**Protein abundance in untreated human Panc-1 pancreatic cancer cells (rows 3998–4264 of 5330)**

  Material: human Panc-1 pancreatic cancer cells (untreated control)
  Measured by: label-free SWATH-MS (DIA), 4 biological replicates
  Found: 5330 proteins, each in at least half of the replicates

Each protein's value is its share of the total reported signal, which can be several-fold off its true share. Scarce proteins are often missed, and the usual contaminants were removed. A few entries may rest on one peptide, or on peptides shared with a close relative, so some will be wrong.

  GTF2H1 General transcription factor IIH subunit 1; 17 ppm
  TM9SF1 Transmembrane 9 superfamily member 1; 17 ppm
  PPM1A Protein phosphatase 1A; 17 ppm
  RIPOR1 Rho family-interacting cell polarization regulator 1; 17 ppm
  PDLIM2 PDZ and LIM domain protein 2; 17 ppm
  GTF2E1 General transcription factor IIE subunit 1; 17 ppm
  HACD2 Very-long-chain (3R)-3-hydroxyacyl-CoA dehydratase 2; 17 ppm
  SLC16A1 Monocarboxylate transporter 1; 17 ppm
  RPS6KA1 Ribosomal protein S6 kinase alpha-1; 17 ppm
  SPART Spartin; 17 ppm
  TAOK3 Serine/threonine-protein kinase TAO3; 17 ppm
  ACSL1 Long-chain-fatty-acid--CoA ligase 1; 17 ppm
  MLH1 DNA mismatch repair protein Mlh1; 17 ppm
  BLVRB Flavin reductase (NADPH); 17 ppm
  INCENP Inner centromere protein; 17 ppm
  ACSF3 Malonate--CoA ligase ACSF3, mitochondrial; 17 ppm
  PARVA Alpha-parvin; 17 ppm
  CHD1L Chromodomain-helicase-DNA-binding protein 1-like; 17 ppm
  PMS1 PMS1 protein homolog 1; 17 ppm
  ANAPC4 Anaphase-promoting complex subunit 4; 17 ppm
  TRIP4 Activating signal cointegrator 1; 17 ppm
  UBAC2 Ubiquitin-associated domain-containing protein 2; 17 ppm
  GGA2 ADP-ribosylation factor-binding protein GGA2; 17 ppm
  COX7A2L Cytochrome c oxidase subunit 7A2-like, mitochondrial; 17 ppm
  GTF3C1 General transcription factor 3C polypeptide 1; 17 ppm
  DEGS1 Sphingolipid delta(4)-desaturase DES1; 17 ppm
  SUGP2 SURP and G-patch domain-containing protein 2; 17 ppm
  CENPB Major centromere autoantigen B; 17 ppm
  SLC37A4 Glucose-6-phosphate exchanger SLC37A4; 17 ppm
  ARHGEF12 Rho guanine nucleotide exchange factor 12; 17 ppm
  PTDSS2 Phosphatidylserine synthase 2; 17 ppm
  TERF2 Telomeric repeat-binding factor 2; 17 ppm
  TUBB8 Tubulin beta-8 chain; 17 ppm
  UQCC1 Ubiquinol-cytochrome c reductase complex assembly factor 1; 17 ppm
  MORC2 ATPase MORC2; 17 ppm
  SLC66A3 Solute carrier family 66 member 3; 17 ppm
  UTRN Utrophin; 17 ppm
  ZC3HC1 Zinc finger C3HC-type protein 1; 17 ppm
  NFKB1 Nuclear factor NF-kappa-B p105 subunit; 16 ppm
  ATP2C1 Calcium-transporting ATPase type 2C member 1; 16 ppm
  XPO7 Exportin-7; 16 ppm
  FNBP1 Formin-binding protein 1; 16 ppm
  MITD1 MIT domain-containing protein 1; 16 ppm
  TRMT61B tRNA (adenine(58)-N(1))-methyltransferase, mitochondrial; 16 ppm
  LRCH3 DISP complex protein LRCH3; 16 ppm
  METTL16 RNA N(6)-adenosine-methyltransferase METTL16; 16 ppm
  MCRIP1 Mapk-regulated corepressor-interacting protein 1; 16 ppm
  CWC27 Spliceosome-associated protein CWC27 homolog; 16 ppm
  MCAT Malonyl-CoA-acyl carrier protein transacylase, mitochondrial; 16 ppm
  NDUFAF3 NADH dehydrogenase [ubiquinone] 1 alpha subcomplex assembly factor 3; 16 ppm
  POU2F1 POU domain, class 2, transcription factor 1; 16 ppm
  PIR Pirin; 16 ppm
  FBXO45 F-box/SPRY domain-containing protein 1; 16 ppm
  ORC5 Origin recognition complex subunit 5; 16 ppm
  DLGAP4 Disks large-associated protein 4; 16 ppm
  POLR1A DNA-directed RNA polymerase I subunit RPA1; 16 ppm
  PIH1D1 PIH1 domain-containing protein 1; 16 ppm
  SELENOO Protein adenylyltransferase SelO, mitochondrial; 16 ppm
  SF3B5 Splicing factor 3B subunit 5; 16 ppm
  LMF2 Lipase maturation factor 2; 16 ppm
  STRN4 Striatin-4; 16 ppm
  NDUFAF7 Protein arginine methyltransferase NDUFAF7, mitochondrial; 16 ppm
  CFAP36 Cilia- and flagella-associated protein 36; 16 ppm
  RABGEF1 Rab5 GDP/GTP exchange factor; 16 ppm
  ORC2 Origin recognition complex subunit 2; 16 ppm
  METTL3 N(6)-adenosine-methyltransferase catalytic subunit METTL3; 16 ppm
  GOLM1 Golgi membrane protein 1; 16 ppm
  GALT Galactose-1-phosphate uridylyltransferase; 16 ppm
  RCC1L RCC1-like G exchanging factor-like protein; 16 ppm
  WIZ Protein Wiz; 16 ppm
  TARBP2 RISC-loading complex subunit TARBP2; 16 ppm
  LUZP1 Leucine zipper protein 1; 16 ppm
  RAVER2 Ribonucleoprotein PTB-binding 2; 16 ppm
  CARD19 Caspase recruitment domain-containing protein 19; 16 ppm
  COMMD7 COMM domain-containing protein 7; 16 ppm
  UQCC3 Ubiquinol-cytochrome-c reductase complex assembly factor 3; 16 ppm
  NUDT9 ADP-ribose pyrophosphatase, mitochondrial; 16 ppm
  CALD1 Caldesmon; 16 ppm
  CHMP6 Charged multivesicular body protein 6; 16 ppm
  SYNE1 Nesprin-1; 16 ppm
  UTP6 U3 small nucleolar RNA-associated protein 6 homolog; 16 ppm
  TRMT11 tRNA (guanine(10)-N(2))-methyltransferase TRMT11; 16 ppm
  DERA Deoxyribose-phosphate aldolase; 16 ppm
  RIF1 Telomere-associated protein RIF1; 16 ppm
  INTS10 Integrator complex subunit 10; 16 ppm
  GAA Lysosomal alpha-glucosidase; 16 ppm
  NBN Nibrin; 16 ppm
  G6PC3 Glucose-6-phosphatase 3; 16 ppm
  NPEPL1 Probable aminopeptidase NPEPL1; 16 ppm
  RIMBP3C RIMS-binding protein 3C; 16 ppm
  POLR2M DNA-directed RNA polymerase II subunit GRINL1A, isoforms 4/5; 16 ppm
  FBXO17 F-box only protein 17; 16 ppm
  YIPF6 Protein YIPF6; 16 ppm
  CHMP2B Charged multivesicular body protein 2b; 16 ppm
  ELOF1 Transcription elongation factor 1 homolog; 16 ppm
  NF1 Neurofibromin; 16 ppm
  GABARAPL1 Gamma-aminobutyric acid receptor-associated protein-like 1; 16 ppm
  DDX31 ATP-dependent DNA helicase DDX31; 16 ppm
  PSEN1 Presenilin-1; 16 ppm
  PDZD11 PDZ domain-containing protein 11; 16 ppm
  RAB11FIP1 Rab11 family-interacting protein 1; 16 ppm
  SLC39A7 Zinc transporter SLC39A7; 16 ppm
  CSNK1D Casein kinase I isoform delta; 16 ppm
  SPC24 Kinetochore protein Spc24; 16 ppm
  BIN1 Myc box-dependent-interacting protein 1; 16 ppm
  ARHGEF18 Rho guanine nucleotide exchange factor 18; 16 ppm
  PSME4 Proteasome activator complex subunit 4; 16 ppm
  LAMC1 Laminin subunit gamma-1; 16 ppm
  XPO4 Exportin-4; 16 ppm
  DNAJC17 DnaJ homolog subfamily C member 17; 16 ppm
  PPP2R2D Serine/threonine-protein phosphatase 2A 55 kDa regulatory subunit B delta isoform; 16 ppm
  MEAK7 MTOR-associated protein MEAK7; 16 ppm
  ABHD5 1-acylglycerol-3-phosphate O-acyltransferase ABHD5; 16 ppm
  ANKRD28 Serine/threonine-protein phosphatase 6 regulatory ankyrin repeat subunit A; 16 ppm
  TJAP1 Tight junction-associated protein 1; 16 ppm
  GTF2F1 General transcription factor IIF subunit 1; 16 ppm
  BCL10 B-cell lymphoma/leukemia 10; 16 ppm
  SLC25A15 Mitochondrial ornithine transporter 1; 16 ppm
  WASHC2A WASH complex subunit 2A; 16 ppm
  TRPT1 tRNA 2'-phosphotransferase 1; 16 ppm
  SEPHS2 Selenide, water dikinase 2; 16 ppm
  ZNF598 E3 ubiquitin-protein ligase ZNF598; 16 ppm
  PAXX Protein PAXX; 16 ppm
  RPRD2 Regulation of nuclear pre-mRNA domain-containing protein 2; 16 ppm
  APTX Aprataxin; 16 ppm
  THG1L Probable tRNA(His) guanylyltransferase; 16 ppm
  NME6 Nucleoside diphosphate kinase 6; 16 ppm
  PIK3CB Phosphatidylinositol 4,5-bisphosphate 3-kinase catalytic subunit beta isoform; 16 ppm
  PHPT1 14 kDa phosphohistidine phosphatase; 16 ppm
  PC Pyruvate carboxylase, mitochondrial; 16 ppm
  CDS2 Phosphatidate cytidylyltransferase 2; 16 ppm
  TAOK1 Serine/threonine-protein kinase TAO1; 16 ppm
  IFRD2 Interferon-related developmental regulator 2; 16 ppm
  ARRB2 Beta-arrestin-2; 16 ppm
  RNF40 E3 ubiquitin-protein ligase BRE1B; 16 ppm
  RAB3D Ras-related protein Rab-3D; 16 ppm
  MDN1 Midasin; 16 ppm
  PITPNA Phosphatidylinositol transfer protein alpha isoform; 16 ppm
  OPTN Optineurin; 16 ppm
  MRC2 C-type mannose receptor 2; 16 ppm
  RRP36 Ribosomal RNA processing protein 36 homolog; 16 ppm
  SLC67A1 Solute carrier family 67 member A1; 16 ppm
  CDC42BPB Serine/threonine-protein kinase MRCK beta; 16 ppm
  AMOTL2 Angiomotin-like protein 2; 16 ppm
  ARAF Serine/threonine-protein kinase A-Raf; 16 ppm
  PLGRKT Plasminogen receptor (KT); 16 ppm
  FIGNL1 Fidgetin-like protein 1; 16 ppm
  RRAS2 Ras-related protein R-Ras2; 16 ppm
  AXL Tyrosine-protein kinase receptor UFO; 16 ppm
  GOLGA5 Golgin subfamily A member 5; 16 ppm
  APP Amyloid-beta precursor protein; 16 ppm
  ODR4 Protein odr-4 homolog; 16 ppm
  NEFM Neurofilament medium polypeptide; 16 ppm
  CFDP1 Craniofacial development protein 1; 16 ppm
  RABGAP1 Rab GTPase-activating protein 1; 16 ppm
  NOP9 Nucleolar protein 9; 16 ppm
  VMA22 Vacuolar ATPase assembly protein VMA22; 16 ppm
  NCAPH2 Condensin-2 complex subunit H2; 16 ppm
  IFT25 Intraflagellar transport protein 25 homolog; 16 ppm
  MYPN Myopalladin; 16 ppm
  FUT11 GDP-fucose protein O-fucosyltransferase 4; 16 ppm
  SLC27A4 Long-chain fatty acid transport protein 4; 16 ppm
  KIF18B Kinesin-like protein KIF18B; 16 ppm
  SCAMP2 Secretory carrier-associated membrane protein 2; 16 ppm
  TDP1 Tyrosyl-DNA phosphodiesterase 1; 16 ppm
  GPN1 GPN-loop GTPase 1; 16 ppm
  SH2D5 SH2 domain-containing protein 5; 15 ppm
  RFC1 Replication factor C subunit 1; 15 ppm
  PCID2 PCI domain-containing protein 2; 15 ppm
  WAPL Wings apart-like protein homolog; 15 ppm
  LDLR Low-density lipoprotein receptor; 15 ppm
  FUCA2 Plasma alpha-L-fucosidase; 15 ppm
  SETD7 Histone-lysine N-methyltransferase SETD7; 15 ppm
  OSBPL1A Oxysterol-binding protein-related protein 1; 15 ppm
  CRELD1 Protein disulfide isomerase CRELD1; 15 ppm
  TUBGCP4 Gamma-tubulin complex component 4; 15 ppm
  SLFN11 Schlafen family member 11; 15 ppm
  NKAP NF-kappa-B-activating protein; 15 ppm
  HEXIM1 Protein HEXIM1; 15 ppm
  NME7 Nucleoside diphosphate kinase homolog 7; 15 ppm
  CRYZL1 Quinone oxidoreductase-like protein 1; 15 ppm
  FANCI Fanconi anemia group I protein; 15 ppm
  DVL2 Segment polarity protein dishevelled homolog DVL-2; 15 ppm
  EXOSC5 Exosome complex component RRP46; 15 ppm
  DHRS7B Dehydrogenase/reductase SDR family member 7B; 15 ppm
  NDUFV3 NADH dehydrogenase [ubiquinone] flavoprotein 3, mitochondrial; 15 ppm
  GEMIN6 Gem-associated protein 6; 15 ppm
  TMF1 TATA element modulatory factor; 15 ppm
  PHC2 Polyhomeotic-like protein 2; 15 ppm
  MFAP1 Microfibrillar-associated protein 1; 15 ppm
  MON1B Vacuolar fusion protein MON1 homolog B; 15 ppm
  YLPM1 YLP motif-containing protein 1; 15 ppm
  SETD3 Actin-histidine N-methyltransferase; 15 ppm
  LYN Tyrosine-protein kinase Lyn; 15 ppm
  ERCC6L DNA excision repair protein ERCC-6-like; 15 ppm
  SMARCD2 SWI/SNF-related matrix-associated actin-dependent regulator of chromatin subfamily D member 2; 15 ppm
  ATG4B Cysteine protease ATG4B; 15 ppm
  ISCA2 Iron-sulfur cluster assembly 2 homolog, mitochondrial; 15 ppm
  FAM120B Constitutive coactivator of peroxisome proliferator-activated receptor gamma; 15 ppm
  SMG1 Serine/threonine-protein kinase SMG1; 15 ppm
  TOX4 TOX high mobility group box family member 4; 15 ppm
  USP22 Ubiquitin carboxyl-terminal hydrolase 22; 15 ppm
  FN3KRP Ketosamine-3-kinase; 15 ppm
  YY1 Transcriptional repressor protein YY1; 15 ppm
  TOM1L2 TOM1-like protein 2; 15 ppm
  RNF14 E3 ubiquitin-protein ligase RNF14; 15 ppm
  NDC80 Kinetochore protein NDC80 homolog; 15 ppm
  BORCS7 BLOC-1-related complex subunit 7; 15 ppm
  ARL2BP ADP-ribosylation factor-like protein 2-binding protein; 15 ppm
  STRBP Spermatid perinuclear RNA-binding protein; 15 ppm
  HIF1AN Hypoxia-inducible factor 1-alpha inhibitor; 15 ppm
  HMG20A High mobility group protein 20A; 15 ppm
  MAN2A2 Alpha-mannosidase 2x; 15 ppm
  MTFR1 Mitochondrial fission regulator 1; 15 ppm
  KLF16 Krueppel-like factor 16; 15 ppm
  UBE2Q1 Ubiquitin-conjugating enzyme E2 Q1; 15 ppm
  NAGLU Alpha-N-acetylglucosaminidase; 15 ppm
  ZC3HAV1L Zinc finger CCCH-type antiviral protein 1-like; 15 ppm
  MIOS GATOR2 complex protein MIOS; 15 ppm
  CLU Clusterin; 15 ppm
  COG7 Conserved oligomeric Golgi complex subunit 7; 15 ppm
  PBXIP1 Pre-B-cell leukemia transcription factor-interacting protein 1; 15 ppm
  DIS3L2 DIS3-like exonuclease 2; 15 ppm
  RBBP5 Retinoblastoma-binding protein 5; 15 ppm
  CETN2 Centrin-2; 15 ppm
  NT5DC3 5'-nucleotidase domain-containing protein 3; 15 ppm
  DDX28 Probable ATP-dependent RNA helicase DDX28; 15 ppm
  HK2 Hexokinase-2; 15 ppm
  GSK3A Glycogen synthase kinase-3 alpha; 15 ppm
  ISG20 Interferon-stimulated gene 20 kDa protein; 15 ppm
  SPDL1 Protein Spindly; 15 ppm
  GATM Glycine amidinotransferase, mitochondrial; 15 ppm
  NOM1 Nucleolar MIF4G domain-containing protein 1; 15 ppm
  GUSB Beta-glucuronidase; 15 ppm
  VTI1A Vesicle transport through interaction with t-SNAREs homolog 1A; 15 ppm
  TMEM30A Cell cycle control protein 50A; 15 ppm
  PCIF1 mRNA (2'-O-methyladenosine-N(6)-)-methyltransferase; 15 ppm
  SDF2 Stromal cell-derived factor 2; 15 ppm
  FADS2 Acyl-CoA 6-desaturase; 15 ppm
  MAIP1 m-AAA protease-interacting protein 1, mitochondrial; 15 ppm
  PDCD2 Programmed cell death protein 2; 15 ppm
  MT-ND4 NADH-ubiquinone oxidoreductase chain 4; 15 ppm
  FUOM Fucose mutarotase; 15 ppm
  MIDEAS Mitotic deacetylase-associated SANT domain protein; 15 ppm
  ADO 2-aminoethanethiol dioxygenase; 15 ppm
  INTS2 Integrator complex subunit 2; 15 ppm
  TRIM65 E3 ubiquitin-protein ligase TRIM65; 15 ppm
  RANBP10 Ran-binding protein 10; 15 ppm
  AGPAT5 1-acyl-sn-glycerol-3-phosphate acyltransferase epsilon; 15 ppm
  PANK4 4'-phosphopantetheine phosphatase; 15 ppm
  TMUB1 Transmembrane and ubiquitin-like domain-containing protein 1; 15 ppm
  SNX11 Sorting nexin-11; 15 ppm
  PLXNB2 Plexin-B2; 15 ppm
  ZCRB1 Zinc finger CCHC-type and RNA-binding motif-containing protein 1; 15 ppm
  ALCAM CD166 antigen; 15 ppm
  PACS1 Phosphofurin acidic cluster sorting protein 1; 15 ppm
  RAB27A Ras-related protein Rab-27A; 15 ppm
  RNGTT mRNA-capping enzyme; 15 ppm
  UBQLN4 Ubiquilin-4; 15 ppm
  GSDME Gasdermin-E; 15 ppm
  CLPTM1L Lipid scramblase CLPTM1L; 15 ppm
  VPS13C Intermembrane lipid transfer protein VPS13C; 15 ppm
  QRSL1 Glutamyl-tRNA(Gln) amidotransferase subunit A, mitochondrial; 15 ppm
  MIA2 Melanoma inhibitory activity protein 2; 15 ppm
  BUD23 18S rRNA (guanine-N(7))-methyltransferase; 15 ppm
  PUDP Pseudouridine-5'-phosphatase; 15 ppm
  OXCT1 Succinyl-CoA:3-ketoacid coenzyme A transferase 1, mitochondrial; 15 ppm